## Dmel\CG31313, GEO08217p1, Drosophila melanogaster

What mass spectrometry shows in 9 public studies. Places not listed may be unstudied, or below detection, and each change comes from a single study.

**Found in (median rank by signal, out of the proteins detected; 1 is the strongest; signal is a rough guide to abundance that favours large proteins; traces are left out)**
  prepupa	#160 of 6900 (1 study)
  larva	#450 of 5100 (2 studies, 160 to 730)
  head	#640 of 5300 (3 studies, 510 to 1100)
  whole body	#940 of 4300 (2 studies, 560 to 1300)
  female reproductive tract	#1100 of 1700 (1 study)
  testis	#2300 of 5700 (1 study)

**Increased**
  indirect flight muscles of adult Drosophila melanogaster; salm knockdown vs wild type: 4.6-fold (n=2)
  Drosophila melanogaster prepupae; Lsp2 knockdown vs control: 2.1-fold (n=6)

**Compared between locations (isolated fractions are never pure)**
  Drosophila melanogaster; jump muscle vs flight muscle: 2.4-fold higher (n=2)